== Proteome of seminal vesicle sperm from immature honeybee (Apis mellifera) drones (rows 1–243 of 3403) ==

Honeybee drones make sperm in the testes and then move it to the seminal vesicles, where it is stored and finishes maturing before the drone is able to mate. This sample covers sperm taken from the seminal vesicles of immature drones, before vesicle filling and post-testicular maturation are complete. Proteins were measured by label-free data-independent mass spectrometry.

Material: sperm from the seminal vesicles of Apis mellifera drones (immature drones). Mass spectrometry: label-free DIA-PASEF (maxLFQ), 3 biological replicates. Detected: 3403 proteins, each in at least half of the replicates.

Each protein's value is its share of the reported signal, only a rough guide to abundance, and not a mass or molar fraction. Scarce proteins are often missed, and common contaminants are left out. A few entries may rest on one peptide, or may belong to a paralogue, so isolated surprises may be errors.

• 408782 Tubulin beta chain; 1.6%
• 410582 Ornithine aminotransferase, mitochondrial; 1.4%
• LOC102654799 Uncharacterized protein LOC102654799; 1.4%
• LOC410559 Tubulin beta chain; 1.4%
• LOC726590 3-hydroxyacyl-CoA dehydrogenase type-2; 1.2%
• 409179 Acetyl-CoA hydrolase; 1%
• A0A7M6UW32 Actin related protein 1; 0.88%
• 550827 Tubulin alpha chain; 0.84%
• 551968 Aldose reductase; 0.83%
• H9KL77 Histone H4; 0.75%
• LOC552678 Enolase; 0.71%
• 551766 ATP synthase subunit beta; 0.68%
• 410059 Citrate synthase; 0.67%
• LOC113219250 Protein app1-like; 0.62%
• 412675 Aspartate aminotransferase; 0.61%
• LOC410520 Uncharacterized protein LOC410520; 0.58%
• LOC724291 Tubulin alpha chain; 0.57%
• LOC725455 fructose-bisphosphate aldolase; 0.56%
• 413697 Triokinase/FMN cyclase; 0.54%
• LOC409602 Circadian clock-controlled protein; 0.53%
• 409114 ATP synthase subunit alpha; 0.52%
• 409253 glutamate dehydrogenase; 0.51%
• LOC102655391 Dihydrolipoyl dehydrogenase; 0.51%
• LOC551917 Succinate dehydrogenase [ubiquinone] iron-sulfur subunit, mitochondrial; 0.51%
• LOC724321 fumarate hydratase; 0.49%
• LOC412522 Pyruvate dehydrogenase E1 component subunit beta; 0.48%
• LOC552283 glutathione transferase; 0.44%
• 413924 Glyceraldehyde-3-phosphate dehydrogenase isoform X3; 0.43%
• 410122 Glyceraldehyde-3-phosphate dehydrogenase; 0.42%
• 551779 Histone H2A; 0.39%
• A4ZXC4 Triosephosphate isomerase; 0.39%
• A0A7M7GZX1 L-2-hydroxyglutarate dehydrogenase, mitochondrial; 0.38%
• H9KNB7 Actin; 0.38%
• 551337 ADP/ATP translocase; 0.38%
• LOC411188 L-lactate dehydrogenase; 0.37%
• A0A7M7GM47 arginine kinase; 0.37%
• 409384 Heat shock protein 60A; 0.37%
• LOC413324 Chitinase-like protein Idgf4 isoform X2; 0.37%
• LOC408320 Uncharacterized protein LOC408320; 0.37%
• A0A7M7R8K0 Phosphate carrier; 0.35%
• PGAM2 Phosphoglycerate mutase; 0.35%
• 409150 Enoyl-CoA hydratase, mitochondrial; 0.34%
• 726860 Cytochrome b5; 0.34%
• 411140 aldehyde dehydrogenase (NAD(+)); 0.34%
• LOC409180 Acetyl-CoA hydrolase; 0.34%
• LOC551403 Succinate--CoA ligase; 0.34%
• LOC725444 Outer dense fiber protein 3-B; 0.33%
• LOC409911 Protein disulfide-isomerase; 0.32%
• LOC100576646 Acetyltransferase component of pyruvate dehydrogenase complex; 0.32%
• LOC410627 Aminopeptidase W07G4.4 isoform X1; 0.32%
• LOC726347 Uncharacterized protein LOC726347; 0.32%
• Hsc70-3 Heat shock protein cognate 3 precursor; 0.31%
• 408734 Succinate dehydrogenase [ubiquinone] flavoprotein subunit, mitochondrial; 0.31%
• 411576 Phosphoglycerate kinase; 0.31%
• LOC409843 Myosin heavy chain, muscle isoform X3; 0.3%
• 551325 Voltage-dependent anion-selective channel; 0.29%
• A0A7M7H3B9 Elongation factor 1-alpha; 0.29%
• 552610 Cytochrome c oxidase subunit 5B, mitochondrial; 0.29%
• 724543 Cytochrome c, testis-specific-like; 0.29%
• Q6VQ13 ADP/ATP translocase; 0.28%
• 413271 Galactosylgalactosylxylosylprotein 3-beta-glucuronosyltransferase; 0.28%
• LOC113219320 Uncharacterized protein LOC113219320; 0.27%
• 412396 Cytochrome c oxidase subunit 4; 0.27%
• A0A7M7IJU8 Cytochrome b-c1 complex subunit Rieske, mitochondrial; 0.27%
• LOC100578735 Pyruvate dehydrogenase E1 component subunit alpha, mitochondrial; 0.26%
• A0A7M7FZJ0 L-lactate dehydrogenase A-like 6A isoform X2; 0.26%
• LOC551776 Formin-J isoform X1; 0.25%
• 412543 Uncharacterized protein LOC412543 isoform X1; 0.25%
• 409165 Calreticulin; 0.25%
• 411189 L-lactate dehydrogenase A-like 6A; 0.25%
• LOC411187 L-lactate dehydrogenase; 0.24%
• H9K244 Histone H3; 0.24%
• A0A7M7GLL4 MICOS complex subunit MIC60; 0.24%
• LOC727593 UDP-glucuronosyltransferase; 0.24%
• LOC551005 Phosphotransferase; 0.24%
• LOC413980 CD109 antigen; 0.23%
• LOC551958 Succinate--CoA ligase; 0.23%
• LOC410635 Fumarylacetoacetate hydrolase domain-containing protein 2A isoform X1; 0.23%
• LOC113219091 Cytochrome c1 2, heme protein, mitochondrial-like; 0.23%
• 408558 Tektin; 0.23%
• LOC409807 arginine kinase; 0.23%
• A0A7M7R503 Phosphatidylethanolamine-binding protein; 0.23%
• LOC552007 Pyruvate kinase; 0.22%
• 410837 glutathione transferase; 0.21%
• 102654955 ATP synthase subunit b; 0.21%
• 725312 Dynein light chain; 0.21%
• 551039 Dihydrolipoyl dehydrogenase; 0.21%
• 409930 ATP synthase subunit f, mitochondrial; 0.21%
• LOC551435 Protein disulfide-isomerase; 0.21%
• A0A7M7G7F0 Ubiquitin-ribosomal protein eL40 fusion protein; 0.2%
• 413164 Membrane-associated progesterone receptor component 1; 0.2%
• A0A7M7IHL1 Acid phosphatase; 0.2%
• A0A088A0N5 Histone H2B; 0.2%
• 409890 Peptidyl-prolyl cis-trans isomerase; 0.2%
• LOC100577939 Probable serine/threonine-protein kinase kinX; 0.2%
• A0A7M6UBX0 Troponin T isoform 1; 0.2%
• LOC100576387 Uncharacterized protein LOC100576387; 0.19%
• 102655754 Enolase; 0.19%
• LOC725007 Amine oxidase; 0.19%
• 551154 Glucose-6-phosphate isomerase; 0.19%
• F1DPP0 Cytochrome P450; 0.19%, found in 2 of 3
• LOC412074 Cation-transporting ATPase; 0.19%
• LOC102655329 14-3-3 protein zeta isoform X1; 0.19%
• 412150 Heat shock protein 83; 0.19%
• 100576847 Cytochrome c oxidase subunit 6B1; 0.19%
• LOC551318 Uncharacterized protein LOC551318; 0.19%
• LOC408583 Tropomyosin isoform X4; 0.19%
• LOC551661 Uncharacterized protein LOC551661; 0.18%
• 552531 10 kDa heat shock protein, mitochondrial; 0.18%
• A0A7M7LMX7 Facilitated trehalose transporter Tret1 isoform X2; 0.18%
• A0A7M6UW24 Superoxide dismutase; 0.18%
• 408950 Malate dehydrogenase; 0.18%
• 725055 gamma-glutamylcyclotransferase; 0.17%
• LOC552726 Small ribosomal subunit protein uS13; 0.17%
• LOC410058 Myosin light chain alkali; 0.17%
• A0A7M6UDS2 Superoxide dismutase; 0.17%
• LOC107964260 Late cornified envelope-like proline-rich protein 1; 0.17%
• A0A7M7IFZ6 Uncharacterized protein LOC100578421 isoform X3; 0.17%
• LOC100577363 Uncharacterized protein LOC100577363; 0.17%
• Hsc70-4 Heat shock protein cognate 4; 0.17%
• COII Cytochrome c oxidase subunit 2; 0.17%
• LOC113219360 Outer dense fiber protein 3B-like; 0.17%
• LOC409954 thioredoxin-dependent peroxiredoxin; 0.17%
• 408837 Cytochrome c oxidase subunit 5A, mitochondrial; 0.16%
• 552453 Restin homolog; 0.16%
• Q1W645 OBP9; 0.16%
• LOC413012 EH domain-containing protein 3; 0.16%
• A0A7M7IJG5 Dynein beta chain, ciliary; 0.16%
• LOC551904 Glycerol-3-phosphate dehydrogenase; 0.16%
• LOC409155 Dihydrolipoyllysine-residue succinyltransferase component of 2-oxoglutarate dehydrogenase complex, mitochondrial; 0.16%
• A0A7M7GSU9 Myosin regulatory light chain 2; 0.16%
• cytC Cytochrome c; 0.15%
• A0A7M7H2L2 Stabilizer of axonemal microtubules 1 isoform X1; 0.15%
• 102655970 Cytochrome b-c1 complex subunit 7; 0.15%
• LOC551276 Isocitrate dehydrogenase; 0.15%
• 107964304 Uncharacterized protein LOC107964304; 0.15%
• 411725 Tektin; 0.15%
• LOC726042 Cytochrome c oxidase subunit 6A1, mitochondrial; 0.15%
• A0A7M7FZI1 Protein stunted isoform X1; 0.15%
• A0A7M7II03 H(+)-transporting two-sector ATPase; 0.15%
• Ppib Peptidyl-prolyl cis-trans isomerase; 0.14%
• 100577548 Tubulin beta chain isoform X2; 0.14%
• 551721 Vacuolar proton pump subunit B; 0.14%
• 408904 Sterol carrier protein 2; 0.14%
• LOC411822 Aldehyde dehydrogenase; 0.14%
• LOC413768 2-oxoglutarate dehydrogenase, mitochondrial; 0.14%
• LOC409787 paramyosin, long form; 0.14%
• 410620 Heat shock protein Hsp70Ab-like; 0.14%
• LOC552071 Pentatricopeptide repeat-containing protein 2, mitochondrial; 0.14%
• 409236 ATP synthase subunit O, mitochondrial; 0.14%
• 726270 40S ribosomal protein S19; 0.14%
• 408414 Tropomyosin-1; 0.13%
• LOC724243 Fasciclin-3 isoform X4; 0.13%
• 409126 Ras-related protein Rab-2; 0.13%
• LOC551223 Probable cytochrome P450 305a1; 0.13%
• LOC724356 RING finger protein 17 isoform X2; 0.13%
• LOC408875 Alpha-crystallin B chain isoform X1; 0.13%
• LOC412799 Moesin/ezrin/radixin homolog 1; 0.13%
• LOC412948 Delta-1-pyrroline-5-carboxylate synthase; 0.13%
• 412526 Protein disulfide-isomerase A6 homolog; 0.13%
• 727267 Tektin; 0.13%
• LOC107964493 Uncharacterized protein LOC107964493; 0.12%
• LOC102655422 Uncharacterized protein LOC102655422; 0.12%
• A0A8U0WQG7 Heat shock protein 83; 0.12%
• LOC552075 GTP cyclohydrolase 1; 0.12%
• LOC102654344 Glutamine-rich protein 2; 0.12%
• 552671 Cytochrome b-c1 complex subunit 2, mitochondrial; 0.12%
• 408539 Sidoreflexin; 0.12%
• LOC551259 Titin isoform X18; 0.12%
• LOC102654169 Acyl carrier protein; 0.12%
• LOC724170 DNA polymerase; 0.12%
• 552767 Parkin coregulated gene protein homolog; 0.12%
• 410614 Tubulin alpha chain; 0.12%
• LOC408792 Protein 4.1 homolog isoform X2; 0.12%
• A0A7M6UUJ7 Troponin C type I; 0.12%
• 726118 Uncharacterized protein LOC726118; 0.12%
• LOC113218597 Protamine-like; 0.12%
• A0A7M7LK79 ATP synthase subunit delta, mitochondrial; 0.12%
• A0A7M7IT45 15-hydroxyprostaglandin dehydrogenase; 0.12%
• LOC100577919 Probable serine/threonine-protein kinase kinX; 0.12%
• LOC411813 Malic enzyme; 0.11%
• LOC100578540 Coiled-coil-helix-coiled-coil-helix domain-containing protein 2-like isoform X2; 0.11%
• 102654965 Uncharacterized protein LOC102654965; 0.11%
• LOC409090 Regulatory protein zeste; 0.11%
• 409793 NADH dehydrogenase [ubiquinone] flavoprotein 2, mitochondrial; 0.11%
• LOC102654041 Leucine-rich repeat-containing protein DDB_G0290503; 0.11%
• 551944 Prohibitin-2; 0.11%
• LOC411808 Proline dehydrogenase; 0.11%
• Ndufs1 NADH-ubiquinone oxidoreductase 75 kDa subunit, mitochondrial; 0.11%
• 550687 Aldehyde dehydrogenase, mitochondrial; 0.11%
• LOC100578821 Uncharacterized protein LOC100578821; 0.11%
• LOC409722 Basement membrane-specific heparan sulfate proteoglycan core protein isoform X8; 0.11%
• 552766 Tubulin alpha chain; 0.11%
• LOC409697 Filamin-like isoform X1; 0.11%
• LOC107965532 Uncharacterized protein LOC107965532; 0.11%
• LOC725281 malate dehydrogenase; 0.11%
• 724686 Leucine-rich repeat-containing protein 51; 0.11%
• LOC552109 Cytosol aminopeptidase; 0.11%
• 102656074 Reticulon-like protein; 0.11%
• A0A7M7GMA7 Prohibitin; 0.11%
• 408572 Transgelin; 0.11%
• LOC412021 Cilia- and flagella-associated protein 45; 0.1%
• A0A7M7IIC3 c-Myc-binding protein isoform X4; 0.1%
• 725718 Cofilin/actin-depolymerizing factor homolog; 0.1%
• 551631 Dihydrolipoamide acetyltransferase component of pyruvate dehydrogenase complex; 0.1%
• LOC725118 protein-tyrosine-phosphatase; 0.1%
• LOC102655031 Sperm mitochondrial-associated cysteine-rich protein-like; 0.1%
• 413762 Complement component 1 Q subcomponent-binding protein, mitochondrial; 0.1%
• 408328 Elongation factor Tu; 0.1%
• 726747 Cytochrome b-c1 complex subunit 8; 0.1%
• A0A7M7R5Y6 Mitochondrial-processing peptidase subunit beta; 0.1%
• LOC412212 Apoptosis-inducing factor 1, mitochondrial; 0.099%
• 412886 Tubulin alpha chain; 0.099%
• LOC409805 Uncharacterized protein LOC409805 isoform X2; 0.099%
• 100576320 Uncharacterized protein LOC100576320; 0.098%
• LOC725506 Uncharacterized protein LOC725506; 0.098%
• 102654206 Uncharacterized protein LOC102654206; 0.098%
• A0A7M7GUU0 Aconitate hydratase, mitochondrial; 0.097%
• LOC100577091 Gustatory receptor; 0.097%
• 100578592 Uncharacterized protein LOC100578592; 0.097%
• A0A7M7GSV3 ATP-dependent Clp protease proteolytic subunit; 0.097%
• LOC408967 Calcium-binding mitochondrial carrier protein Aralar1 isoform X2; 0.097%
• 408556 Eukaryotic translation initiation factor 5B; 0.096%
• 408605 Heat shock protein cognate 5; 0.095%
• 551347 UPF0605 protein CG18335; 0.095%
• LOC113218572 Uncharacterized protein LOC113218572; 0.095%
• LOC409861 Nucleoside diphosphate kinase; 0.094%
• 725274 3-hydroxyacyl-CoA dehydrogenase type-2; 0.093%
• LOC725469 Kinesin-related protein 4; 0.093%
• FABP Fatty acid binding protein; 0.093%
• A0A7M7H195 Nucleoplasmin-like protein isoform X1; 0.092%
• LOC411255 Thioredoxin domain-containing protein; 0.092%
• LOC408286 2-oxoglutarate dehydrogenase, mitochondrial; 0.091%
• LOC552536 Adipocyte plasma membrane-associated protein; 0.09%
• 409292 Isocitrate dehydrogenase; 0.09%
• LOC102655436 Uncharacterized protein LOC102655436; 0.09%
• 552699 ATP synthase subunit gamma; 0.09%
• A0A7M7GPJ2 Spectrin alpha chain isoform X2; 0.089%
• A0A7M7LP09 Neprilysin-2 isoform X2; 0.087%
• A0A7M7GIP8 Mitochondrial cytochrome c oxidase subunit VIc/VIIs domain-containing protein; 0.087%
• A0A7M7R5U1 Transmembrane emp24 domain-containing protein eca; 0.087%
• 724341 Endoplasmic reticulum resident protein 29; 0.087%
• 412177 4-aminobutyrate aminotransferase, mitochondrial isoform X2; 0.086%

A beta tubulin leads the list, with alpha tubulins also near the top, and an outer dense fiber protein 3-B homologue also ranks high, reflecting the long sperm flagellum. Much of the remaining top is energy metabolism: ATP synthase subunits, citric acid cycle enzymes such as citrate synthase, fumarate hydratase and succinate dehydrogenase, glycolytic enzymes, and arginine kinase, the phosphagen kinase of invertebrates. The seminal vesicle contents may also carry some secreted seminal proteins along with the sperm.